Saccharomyces cerevisiae SRB7, Mediator of RNA polymerase II transcription subunit 21 [P47822]

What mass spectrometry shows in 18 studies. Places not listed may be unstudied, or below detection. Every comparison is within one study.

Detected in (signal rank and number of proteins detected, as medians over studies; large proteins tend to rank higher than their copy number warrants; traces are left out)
  colonies — rank 1500 of 2500 (1 study)
  cultured cells — rank 2200 of 3900 (15 studies, middle half 1900 to 2600)

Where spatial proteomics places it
  nucleus — yeast cells

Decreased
  Saccharomyces cerevisiae BY4741 cells; 2 h glycerol at 37°C vs glucose, wild type: 1.6x (n=4)
  whole cells of Saccharomyces cerevisiae strain BY4741; oleate vs glucose as carbon source: 1.6x (n=4)